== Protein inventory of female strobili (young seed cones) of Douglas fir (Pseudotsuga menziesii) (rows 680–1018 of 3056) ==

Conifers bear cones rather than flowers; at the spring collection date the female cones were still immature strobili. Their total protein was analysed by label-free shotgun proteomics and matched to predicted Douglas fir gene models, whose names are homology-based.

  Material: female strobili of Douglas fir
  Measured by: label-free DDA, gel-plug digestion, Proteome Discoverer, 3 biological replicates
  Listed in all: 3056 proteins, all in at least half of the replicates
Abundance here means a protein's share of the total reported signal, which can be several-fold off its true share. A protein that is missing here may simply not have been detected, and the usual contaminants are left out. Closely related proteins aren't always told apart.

eukaryotic translation initiation factor 3 subunit J-like (PSME_00033842-RA): 0.027%; nodal modulator 3 (PSME_00010499-RA): 0.027%; probable glycerol-3-phosphate dehydrogenase (PSME_00043019-RA): 0.027%; dynamin-related protein 1E (PSME_00023289-RA): 0.027%; gamma aminobutyrate transaminase 3, chloroplastic (PSME_00011032-RA): 0.027%; 3-ketoacyl-CoA thiolase 2, peroxisomal isoform X1 (PSME_00006653-RA): 0.026%; LIM domain-containing protein WLIM2b isoform X1 (PSME_00041868-RA): 0.026%; subtilisin-like protease (PSME_00017871-RA): 0.026%; catalase isozyme 1-like (PSME_00005196-RA): 0.026%; 26S protease regulatory subunit 6B homolog (PSME_00022650-RA): 0.026%; probable bifunctional methylthioribulose-1-phosphate dehydratase/enolase-phosphatase E1 1 isoform X2 (PSME_00048801-RA): 0.026%; 2-alkenal reductase (NADP(+)-dependent)-like (PSME_00012769-RA): 0.026%; heterogeneous nuclear ribonucleoprotein F-like (PSME_00008343-RA): 0.026%; beta-galactosidase 8 (PSME_00008386-RA): 0.026%; enhanced disease susceptibility protein (PSME_00034975-RA): 0.026%; 26S protease regulatory subunit 8 homolog A (PSME_00003916-RA): 0.026%; pyruvate dehydrogenase E1 component subunit alpha-3, chloroplastic (PSME_00050287-RA): 0.026%; betaine aldehyde dehydrogenase 2-like (PSME_00009575-RA): 0.026%; reticulon-like protein B2 (PSME_00026541-RA): 0.026%; actin-like (PSME_00011991-RA): 0.026%; alanine--tRNA ligase (PSME_00034768-RA): 0.026%; dnaJ protein ERDJ3B-like isoform X2 (PSME_00014265-RA): 0.026%; T-complex protein 1 subunit zeta (PSME_00001475-RA): 0.026%; BAG family molecular chaperone regulator 7-like (PSME_00037936-RA): 0.026%; early light-induced protein 1, chloroplastic (PSME_00007989-RA): 0.026%.
serine hydroxymethyltransferase, mitochondrial (PSME_00015002-RA): 0.026%; peptidyl-prolyl cis-trans isomerase CYP40 (PSME_00010934-RA): 0.026%; phosphoribulokinase, chloroplastic (PSME_00007880-RA): 0.026%; glucan endo-1,3-beta-glucosidase (PSME_00047537-RA): 0.026%; Vesicle-associated membrane protein 726 isoform 2 (PSME_00013746-RA): 0.026%; DNA repair protein recA homolog 3, mitochondrial isoform X1 (PSME_00029161-RA): 0.026%; heat shock 70 kDa protein 17 (PSME_00002374-RA): 0.026%; alcohol dehydrogenase-like 4-like (PSME_00001221-RA): 0.025%; 14-3-3-like protein (PSME_00044328-RA): 0.025%; PSME_00003830-RA: 0.025%; 26S proteasome non-ATPase regulatory subunit 4 homolog (PSME_00031818-RA): 0.025%; 12-oxophytodienoate reductase 7 (PSME_00046623-RA): 0.025%; 10 kDa chaperonin-like (PSME_00026715-RA): 0.025%; 26S proteasome regulatory subunit 4 homolog B (PSME_00040315-RA): 0.025%; lysosomal beta glucosidase-like (PSME_00009614-RA): 0.025%; 3-oxo-Delta(4,5)-steroid 5-beta-reductase (PSME_00053512-RA): 0.025%; probable ATP synthase 24 kDa subunit, mitochondrial (PSME_00035461-RA): 0.025%; NADH dehydrogenase (PSME_00017169-RA): 0.025%; protein CLP1 homolog (PSME_00042786-RA): 0.025%; nucleosome assembly protein family (PSME_00013867-RA): 0.025%; serine hydroxymethyltransferase 4 (PSME_00019307-RA): 0.025%; sucrose synthase 2 (PSME_00000046-RA): 0.025%; UBA and UBX domain-containing protein At4g15410 (PSME_00049168-RA): 0.025%; profilin-1 (PSME_00049291-RA): 0.025%; DNA replication licensing factor MCM3 (PSME_00002107-RA): 0.025%.
ubiquitin-conjugating enzyme E2 5A-like (PSME_00052927-RA): 0.025%; probable methyltransferase PMT17 isoform X1 (PSME_00034626-RA): 0.025%; plastid lipid-associated protein 3, chloroplastic-like (PSME_00042042-RA): 0.024%; protein COBRA-like isoform X1 (PSME_00044523-RA): 0.024%; Calcium-dependent phosphotriesterase superfamily protein (PSME_00029654-RA): 0.024%; multiple organellar RNA editing factor 2, chloroplastic-like (PSME_00026778-RA): 0.024%; tubulin alpha-3 chain-like (PSME_00045033-RA): 0.024%; probable rhamnose biosynthetic enzyme 1 (PSME_00018936-RA): 0.024%; annexin D1-like (PSME_00014493-RA): 0.024%; high mobility group B protein 1-like (PSME_00036239-RA): 0.024%; 4-coumarate--CoA ligase 2 (PSME_00015568-RA): 0.024%; 60S ribosomal protein L7a (PSME_00011086-RA): 0.024%; proliferating cell nuclear antigen (PSME_00025838-RA): 0.024%; NADH dehydrogenase (PSME_00033236-RA): 0.024%; acetyl-coenzyme A carboxylase carboxyl transferase subunit alpha, chloroplastic (PSME_00033191-RA): 0.024%; glycine-rich cell wall structural protein-like (PSME_00035901-RA): 0.024%; 60S ribosomal protein L7-2 (PSME_00042409-RA): 0.024%; Serine carboxypeptidase-like 35 (PSME_00033307-RA): 0.024%; subtilisin-like protease (PSME_00001106-RA): 0.024%; protein BONZAI 3 (PSME_00007202-RA): 0.024%; ATP-dependent 6-phosphofructokinase 3-like (PSME_00013241-RA): 0.024%; nascent polypeptide-associated complex subunit alpha-like protein 1 (PSME_00042146-RA): 0.023%; urease accessory protein G isoform X1 (PSME_00045933-RA): 0.023%; small heat shock protein (PSME_00048339-RA): 0.023%; selenium-binding protein 1 (PSME_00019526-RA): 0.023%.
bifunctional aspartokinase/homoserine dehydrogenase 1, chloroplastic-like (PSME_00041121-RA): 0.023%; cell division cycle protein 48 homolog (PSME_00014544-RA): 0.023%; probable phosphoglucomutase-2 isoform X3 (PSME_00047236-RA): 0.023%; soluble inorganic pyrophosphatase 6, chloroplastic-like (PSME_00002003-RA): 0.023%; GDSL esterase/lipase At5g03610 (PSME_00023871-RA): 0.023%; glutathione reductase, chloroplastic (PSME_00032758-RA): 0.023%; histone H4-like (PSME_00040920-RA): 0.023%; 4-diphosphocytidyl-2-C-methyl-D-erythritol kinase, chloroplastic/chromoplastic-like (PSME_00015789-RA): 0.023%; nitrile-specifier protein 5 (PSME_00005505-RA): 0.023%; proline-, glutamic acid- and leucine-rich protein 1-like (PSME_00054456-RA): 0.023%; Tubulin beta-1 chain (PSME_00022639-RA): 0.023%; serine carboxypeptidase-like 45 (PSME_00023288-RA): 0.023%; photosystem II 22 kDa protein, chloroplastic-like (PSME_00052084-RA): 0.023%; U1 small nuclear ribonucleoprotein A-like isoform X1 (PSME_00021596-RA): 0.023%; allene oxide cyclase 2, chloroplastic (PSME_00019358-RA): 0.023%; ABC transporter E family member 2 (PSME_00031180-RA): 0.023%; peptidyl-prolyl cis-trans isomerase FKBP15-1-like (PSME_00033495-RA): 0.023%; acetyl-CoA carboxylase 1-like (PSME_00023803-RA): 0.023%; probable inactive receptor kinase At1g48480 (PSME_00054694-RA): 0.023%; lysosomal beta glucosidase-like (PSME_00032881-RA): 0.023%; ras-related protein Rab11A (PSME_00047031-RA): 0.023%; AAA-type ATPase family protein (PSME_00006163-RA): 0.023%; ribosomal L1 domain-containing protein 1 isoform X1 (PSME_00056819-RA): 0.023%; T-complex protein 1 subunit alpha (PSME_00016793-RA): 0.023%; pyruvate decarboxylase 1-like (PSME_00022292-RA): 0.022%.
single-stranded DNA-binding protein WHY1, chloroplastic-like isoform X2 (PSME_00005435-RA): 0.022%; Glucose-6-phosphate isomerase, cytosolic 1 (PSME_00000066-RA): 0.022%; leucoanthocyanidin dioxygenase (PSME_00037845-RA): 0.022%; peroxidase 12-like (PSME_00048140-RA): 0.022%; LIM domain-containing protein WLIM1 isoform X1 (PSME_00016437-RA): 0.022%; benzyl alcohol O-benzoyltransferase (PSME_00044839-RA): 0.022%; dihydrolipoyllysine-residue acetyltransferase component 4 of pyruvate dehydrogenase complex, chloroplastic (PSME_00002566-RA): 0.022%; nascent polypeptide-associated complex subunit alpha-like protein 1 (PSME_00016651-RA): 0.022%; protein ASPARTIC PROTEASE IN GUARD CELL 2-like (PSME_00014937-RA): 0.022%; eukaryotic translation initiation factor 2 subunit beta isoform X1 (PSME_00027711-RA): 0.022%; DNA replication licensing factor MCM6 (PSME_00014613-RA): 0.022%; villin-3 (PSME_00000168-RA): 0.022%; (+)-neomenthol dehydrogenase-like isoform X1 (PSME_00030154-RA): 0.022%; beta-D-xylosidase 4 (PSME_00030271-RA): 0.022%; dolichyl-diphosphooligosaccharide--protein glycosyltransferase subunit 1A (PSME_00022612-RA): 0.022%; alanine--tRNA ligase (PSME_00027324-RA): 0.022%; fructose-1,6-bisphosphatase, cytosolic (PSME_00023602-RA): 0.022%; heme-binding protein 2 (PSME_00043776-RA): 0.022%; Tubulin beta-1 chain (PSME_00001574-RA): 0.021%; oxysterol-binding protein-related protein 3A (PSME_00013697-RA): 0.021%; guanosine nucleotide diphosphate dissociation inhibitor 2 (PSME_00015963-RA): 0.021%; leucine-rich repeat extensin-like protein 4 (PSME_00026301-RA): 0.021%; probable L-ascorbate peroxidase 4-like (PSME_00025090-RA): 0.021%; protein TOC75-3, chloroplastic-like (PSME_00019784-RA): 0.021%; eukaryotic translation initiation factor 3 subunit C (PSME_00007812-RA): 0.021%.
2-methylene-furan-3-one reductase-like (PSME_00045008-RA): 0.021%; presequence protease 2, chloroplastic/mitochondrial-like isoform X2 (PSME_00007928-RA): 0.021%; shikimate O-hydroxycinnamoyltransferase-like (PSME_00041404-RA): 0.021%; zinc finger CCCH domain-containing protein 14-like (PSME_00056914-RA): 0.021%; protein SGT1 homolog (PSME_00017679-RA): 0.021%; acetyl-CoA acetyltransferase, cytosolic 1 (PSME_00025702-RA): 0.021%; protein TRI1-like (PSME_00044710-RA): 0.021%; patellin-3-like (PSME_00011261-RA): 0.021%; UDP-glycosyltransferase 74E1 (PSME_00055291-RA): 0.021%; translation elongation factor G, putative (PSME_00006930-RA): 0.021%; sister chromatid cohesion 1 protein 4 (PSME_00002673-RA): 0.021%; UDP-D-apiose/UDP-D-xylose synthase 2 (PSME_00032374-RA): 0.02%; acyl-CoA-binding domain-containing protein 4-like isoform X3 (PSME_00017914-RA): 0.02%; ATP-dependent 6-phosphofructokinase 5, chloroplastic-like isoform X1 (PSME_00004353-RA): 0.02%; ubiquitin-like modifier-activating enzyme atg7 (PSME_00024203-RA): 0.02%; BAHD acyltransferase DCR (PSME_00037614-RA): 0.02%; erlin-2-B (PSME_00047885-RA): 0.02%; delta-aminolevulinic acid dehydratase, chloroplastic isoform X1 (PSME_00031680-RA): 0.02%; probable pyridoxal biosynthesis protein PDX1 (PSME_00011509-RA): 0.02%; glyoxylate/succinic semialdehyde reductase 1 (PSME_00046711-RA): 0.02%; probable methyltransferase PMT14 (PSME_00017674-RA): 0.02%; 40S ribosomal protein S8-like (PSME_00001605-RA): 0.02%; putative glucose-6-phosphate 1-epimerase (PSME_00025544-RA): 0.02%; 26S proteasome non-ATPase regulatory subunit 1 homolog A-like (PSME_00040287-RA): 0.02%; hydroxyacylglutathione hydrolase cytoplasmic (PSME_00020935-RA): 0.02%.
aldehyde dehydrogenase family 3 member F1 (PSME_00009243-RA): 0.02%; aldo-keto reductase, putative (PSME_00027910-RA): 0.02%; U2 small nuclear ribonucleoprotein A' isoform X2 (PSME_00040367-RA): 0.02%; protein DJ-1 homolog D-like isoform X2 (PSME_00000513-RA): 0.02%; 3-dehydroquinate synthase, chloroplastic (PSME_00027809-RA): 0.02%; lysM and putative peptidoglycan-binding domain-containing protein 2-like (PSME_00022861-RA): 0.02%; eukaryotic translation initiation factor 4E-1-like (PSME_00017503-RA): 0.02%; serine hydroxymethyltransferase, mitochondrial (PSME_00005952-RA): 0.02%; ATP-dependent Clp protease proteolytic subunit 5, chloroplastic-like isoform X1 (PSME_00027296-RA): 0.02%; not_annotated (PSME_00028854-RA): 0.02%; histone H2A.1 (PSME_00008211-RA): 0.02%; Hematological and neurological expressed 1-like protein (PSME_00024968-RA): 0.02%; Mitogen-activated protein kinase kinase 6 (PSME_00003097-RA): 0.02%; DEAD-box ATP-dependent RNA helicase 38-like (PSME_00002746-RA): 0.02%; 2-oxoacid-dependent dioxygenase (PSME_00001906-RA): 0.02%; putative G3BP-like protein isoform X1 (PSME_00006402-RA): 0.02%; formate dehydrogenase, mitochondrial (PSME_00017291-RA): 0.02%; Mitochondrial glycoprotein family protein, putative isoform 1 (PSME_00000622-RA): 0.02%; probable methyltransferase PMT26 (PSME_00028770-RA): 0.02%; NHP2-like protein 1 (PSME_00035580-RA): 0.02%; endoglucanase 9 (PSME_00044440-RA): 0.019%; (R)-mandelonitrile lyase-like isoform X1 (PSME_00028418-RA): 0.019%; signal recognition particle 54 kDa protein 2-like (PSME_00001539-RA): 0.019%; DNA replication licensing factor MCM4 (PSME_00002158-RA): 0.019%; 50S ribosomal protein L9, chloroplastic (PSME_00018465-RA): 0.019%.
UDP-glycosyltransferase 85A2-like (PSME_00039344-RA): 0.019%; heterogeneous nuclear ribonucleoprotein 1 (PSME_00044178-RA): 0.019%; 5-methyltetrahydropteroyltriglutamate--homocysteine methyltransferase 1 (PSME_00002768-RA): 0.019%; Actin 7 isoform 1 (PSME_00029621-RA): 0.019%; 60S ribosomal protein L32-1 (PSME_00016744-RA): 0.019%; L-ascorbate oxidase homolog (PSME_00018830-RA): 0.019%; Superoxide dismutase (PSME_00000001-RA): 0.019%; 2-oxoglutarate dehydrogenase, mitochondrial-like (PSME_00018920-RA): 0.019%; aspartic proteinase nepenthesin-1-like (PSME_00005638-RA): 0.019%; endo-1,3 (PSME_00037865-RA): 0.019%; Bifunctional aspartokinase/homoserine dehydrogenase (PSME_00041897-RA): 0.019%; thioredoxin H-type-like (PSME_00028000-RA): 0.019%; T-complex protein 1 subunit epsilon-like (PSME_00031168-RA): 0.019%; lipoxygenase homology domain-containing protein 1-like (PSME_00043603-RA): 0.019%; ubiquitin carboxyl-terminal hydrolase 6 (PSME_00005491-RA): 0.019%; probable Xaa-Pro aminopeptidase P isoform X2 (PSME_00006154-RA): 0.019%; diphosphomevalonate decarboxylase-like (PSME_00038984-RA): 0.019%; fumarate hydratase 1, mitochondrial (PSME_00020981-RA): 0.019%; PSME_00030199-RA: 0.019%; basic 7S globulin 2 precursor small subunit, putative (PSME_00036308-RA): 0.019%; probable linoleate 9S-lipoxygenase 5 isoform X1 (PSME_00029074-RA): 0.019%; endoglucanase 3-like isoform X1 (PSME_00014943-RA): 0.019%; T-complex protein 1 subunit beta (PSME_00018456-RA): 0.019%; magnesium-chelatase subunit ChlI, chloroplastic (PSME_00012645-RA): 0.019%; reticulon-like protein B1 (PSME_00019330-RA): 0.019%.
Ras-related protein RABE1c (PSME_00023993-RA): 0.019%; serine/threonine-protein kinase TNNI3K-like (PSME_00001836-RA): 0.019%; probable glutamyl endopeptidase, chloroplastic isoform X3 (PSME_00030482-RA): 0.019%; vacuolar protein sorting-associated protein 4B (PSME_00005563-RA): 0.018%; protochlorophyllide reductase (PSME_00009289-RA): 0.018%; ribosomal protein S8 (chloroplast) (PSME_00034559-RA): 0.018%; mitochondrial import receptor subunit TOM9-2-like (PSME_00033691-RA): 0.018%; ribonucleoprotein, chloroplast, putative (PSME_00001855-RA): 0.018%; KH domain-containing protein At4g18375-like (PSME_00037484-RA): 0.018%; aldo-keto reductase family 4 member C9 (PSME_00000147-RA): 0.018%; 4-hydroxyphenylpyruvate dioxygenase (PSME_00044960-RA): 0.018%; arogenate dehydratase/prephenate dehydratase 6, chloroplastic-like (PSME_00038973-RA): 0.018%; UF642 l-GalL-responsive protein 1 (PSME_00051840-RA): 0.018%; hexokinase-1-like isoform X2 (PSME_00002272-RA): 0.018%; phenazine biosynthesis-like domain-containing protein 2 (PSME_00050816-RA): 0.018%; 26S proteasome non-ATPase regulatory subunit 7 homolog A (PSME_00011536-RA): 0.018%; 60S ribosomal protein L30-like (PSME_00026808-RA): 0.018%; zinc finger CCHC domain-containing protein 8 (PSME_00022237-RA): 0.018%; Soluble inorganic pyrophosphatase (PSME_00028857-RA): 0.018%; villin-3 (PSME_00015001-RA): 0.018%; 50S ribosomal protein L6, chloroplastic-like (PSME_00056369-RA): 0.018%; trans-cinnamate 4-monooxygenase (PSME_00050089-RA): 0.018%; dehydration-responsive protein RD22-like (PSME_00042678-RA): 0.018%; selenoprotein O-like, partial (PSME_00023643-RA): 0.018%; high mobility group B protein 1-like (PSME_00001780-RA): 0.018%.
Nucleic acid-binding, OB-fold-like protein (PSME_00006340-RA): 0.018%; methyl-CpG-binding domain-containing protein 11-like (PSME_00048855-RA): 0.018%; 60S acidic ribosomal protein P2-like (PSME_00022751-RA): 0.018%; Glutathione synthetase 2 isoform 1 (PSME_00013276-RA): 0.018%; coatomer subunit alpha-1 (PSME_00024193-RA): 0.018%; phosphomannomutase-like isoform X2 (PSME_00012389-RA): 0.018%; elongation factor 1-alpha, putative (PSME_00049447-RA): 0.018%; proteasome subunit alpha (PSME_00015352-RA): 0.018%; 2-alkenal reductase (NADP(+)-dependent)-like (PSME_00042587-RA): 0.018%; aldose 1-epimerase-like (PSME_00047298-RA): 0.018%; activator of 90 kDa heat shock protein ATPase homolog (PSME_00053281-RA): 0.018%; alcohol dehydrogenase-like 4 (PSME_00025526-RA): 0.018%; PSME_00012354-RA: 0.017%; protein HHL1, chloroplastic-like isoform X2 (PSME_00035674-RA): 0.017%; nucleoside diphosphate kinase 2, chloroplastic (PSME_00036809-RA): 0.017%; ubiquitin carboxyl-terminal hydrolase 14 isoform X2 (PSME_00022434-RA): 0.017%; probable xyloglucan endotransglucosylase/hydrolase protein B (PSME_00027111-RA): 0.017%; pyridoxal biosynthesis protein PDX1.3 (PSME_00040148-RA): 0.017%; aminoacylase-1 isoform X1 (PSME_00048781-RA): 0.017%; probable glucan 1,3-alpha-glucosidase (PSME_00009246-RA): 0.017%; calcium-dependent protein kinase 3 (PSME_00039185-RA): 0.017%; ATP-dependent Clp protease ATP-binding subunit clpA homolog CD4B, chloroplastic (PSME_00000131-RA): 0.017%; ubiquitin receptor RAD23d (PSME_00021033-RA): 0.017%; cytochrome b6-f complex iron-sulfur subunit 2, chloroplastic (PSME_00002475-RA): 0.017%; nuclear transport factor 2 (PSME_00010469-RA): 0.017%.
zinc metalloprotease, putative (PSME_00007930-RA): 0.017%; DNA gyrase subunit A (PSME_00000781-RA): 0.017%; T-complex protein 1 subunit alpha (PSME_00016794-RA): 0.017%; GDSL esterase/lipase At4g01130 (PSME_00045070-RA): 0.017%; ATP-dependent RNA helicase DBP2-like (PSME_00010735-RA): 0.017%; translation machinery-associated protein 22 (PSME_00017977-RA): 0.017%; titin-like isoform X1 (PSME_00032633-RA): 0.017%; dynamin-related protein 3A (PSME_00009106-RA): 0.017%; glucose-6-phosphate 1-dehydrogenase, cytoplasmic isoform (PSME_00009881-RA): 0.017%; NAD-dependent malic enzyme 59 kDa isoform, mitochondrial (PSME_00011995-RA): 0.017%; serine hydroxymethyltransferase 4-like (PSME_00017716-RA): 0.017%, found in 2 of 3; linoleate 13S-lipoxygenase 2-1, chloroplastic-like, partial (PSME_00024453-RA): 0.017%; probable polygalacturonase non-catalytic subunit JP650 (PSME_00052218-RA): 0.017%; 60S ribosomal protein L7a (PSME_00012845-RA): 0.017%; 30S ribosomal protein S1, chloroplastic-like isoform X3 (PSME_00004027-RA): 0.017%; translocase of chloroplast 34, chloroplastic (PSME_00005834-RA): 0.017%; ras-related protein RABA2a (PSME_00036022-RA): 0.017%; histone H3.3 (PSME_00024557-RA): 0.017%; albumin-2 protein (PSME_00051057-RA): 0.017%; gamma carbonic anhydrase 1, mitochondrial-like (PSME_00005367-RA): 0.017%; short-chain dehydrogenase reductase 2a-like (PSME_00006762-RA): 0.017%; long chain acyl-CoA synthetase 4 (PSME_00005472-RA): 0.017%; CBS domain-containing protein DDB_G0289609-like (PSME_00044858-RA): 0.017%; mitochondrial carnitine/acylcarnitine carrier-like protein (PSME_00045787-RA): 0.017%; isocitrate dehydrogenase (PSME_00014828-RA): 0.017%.
T-complex protein 1 subunit beta-like (PSME_00018457-RA): 0.017%; SAM50-like protein SPAC17C9.06 (PSME_00038259-RA): 0.017%; actin (PSME_00005334-RA): 0.017%; caldesmon-like isoform X2 (PSME_00053212-RA): 0.017%; mitochondrial uncoupling protein 1-like (PSME_00042388-RA): 0.017%; xylose isomerase-like (PSME_00016870-RA): 0.017%; proteasome subunit beta type-2-B (PSME_00001438-RA): 0.017%; sucrose synthase 2 (PSME_00003877-RA): 0.017%; cinnamoyl-CoA reductase 1 (PSME_00031733-RA): 0.017%; acetolactate synthase small subunit 1, chloroplastic-like (PSME_00010906-RA): 0.017%; GDSL esterase/lipase At3g26430-like (PSME_00045229-RA): 0.017%; 66 kDa stress protein isoform X1 (PSME_00013038-RA): 0.017%; early nodulin-like protein 2 (PSME_00027295-RA): 0.017%; short-chain dehydrogenase/reductase family protein (PSME_00001425-RA): 0.017%; vacuolar ATP synthase subunit C, putative (PSME_00004838-RA): 0.017%; threonine dehydratase biosynthetic, chloroplastic-like (PSME_00025339-RA): 0.016%; peroxisomal fatty acid beta-oxidation multifunctional protein AIM1 (PSME_00017712-RA): 0.016%; aldo-keto reductase family 4 member C9 (PSME_00000148-RA): 0.016%; diaminopimelate decarboxylase 1, chloroplastic (PSME_00022113-RA): 0.016%; asparagine--tRNA ligase, cytoplasmic 1 isoform X2 (PSME_00003605-RA): 0.016%; dihydroxy-acid dehydratase, chloroplastic (PSME_00021429-RA): 0.016%; aldehyde dehydrogenase family 2 member C4 isoform X2 (PSME_00015755-RA): 0.016%; probable apyrase 2 isoform X2 (PSME_00046404-RA): 0.016%; NADH dehydrogenase (PSME_00018681-RA): 0.016%; 40S ribosomal protein S15-like (PSME_00037713-RA): 0.016%.
topless-related protein 1 isoform X1 (PSME_00001044-RA): 0.016%; histone deacetylase HDT2-like (PSME_00011989-RA): 0.016%; xyloglucan endotransglucosylase/hydrolase protein 9-like (PSME_00017523-RA): 0.016%; beta-xylosidase/alpha-L-arabinofuranosidase 2 (PSME_00041230-RA): 0.016%; naringenin,2-oxoglutarate 3-dioxygenase-like (PSME_00030103-RA): 0.016%; alpha-galactosidase isoform X1 (PSME_00014093-RA): 0.016%; Elongation factor Ts (PSME_00032632-RA): 0.016%; phosphoenolpyruvate carboxylase 4 isoform X2 (PSME_00046482-RA): 0.016%; ROP interactive partner 5 isoform 2 (PSME_00049394-RA): 0.016%; ABC transporter F family member 1-like (PSME_00015981-RA): 0.016%; isoflavone reductase-like protein (PSME_00044851-RA): 0.016%, found in 2 of 3; formation of crista junctions protein 1-like isoform X2 (PSME_00008130-RA): 0.016%; mannose-1-phosphate guanylyltransferase 1 (PSME_00041793-RA): 0.016%; glutamate decarboxylase 1-like (PSME_00004714-RA): 0.016%; L-ascorbate oxidase homolog (PSME_00002692-RA): 0.016%; outer envelope protein 61 (PSME_00029121-RA): 0.016%; scopoletin glucosyltransferase (PSME_00052472-RA): 0.016%; 60S ribosomal protein L26-1 (PSME_00042725-RA): 0.016%; ankyrin repeat domain-containing protein 2 (PSME_00025265-RA): 0.016%; probable ATP synthase 24 kDa subunit, mitochondrial (PSME_00035462-RA): 0.016%; alcohol dehydrogenase class-3-like (PSME_00006679-RA): 0.016%; 60S ribosomal protein L32-1 (PSME_00048254-RA): 0.016%; Acid phosphatase 1 precursor, putative (PSME_00029239-RA): 0.016%; CAMP-regulated phosphoprotein 19-related protein isoform 1 (PSME_00040927-RA): 0.016%; leukotriene A-4 hydrolase homolog (PSME_00038346-RA): 0.016%.
2-oxoglutarate dehydrogenase, mitochondrial (PSME_00018921-RA): 0.016%; glutathione S-transferase L3-like isoform X1 (PSME_00000864-RA): 0.016%; RAB GTPase homolog B1C (PSME_00013311-RA): 0.016%; fibrous sheath CABYR-binding protein-like isoform X2 (PSME_00038196-RA): 0.016%; UPF0160 protein C694.04c (PSME_00028543-RA): 0.016%; protein transport protein SEC16B homolog (PSME_00006600-RA): 0.016%; ubiquitin-conjugating enzyme E2 27 isoform X1 (PSME_00047697-RA): 0.016%; peroxisomal (S)-2-hydroxy-acid oxidase GLO1-like (PSME_00030831-RA): 0.016%; protease Do-like 7 isoform X2 (PSME_00032965-RA): 0.016%; not_annotated (PSME_00012822-RA): 0.016%; Cullin-associated and neddylation dissociated (PSME_00007283-RA): 0.016%; FRIGIDA-like protein 3 (PSME_00024969-RA): 0.016%; probable protein phosphatase 2C 59 (PSME_00017606-RA): 0.016%; 10 kDa chaperonin-like (PSME_00010785-RA): 0.016%.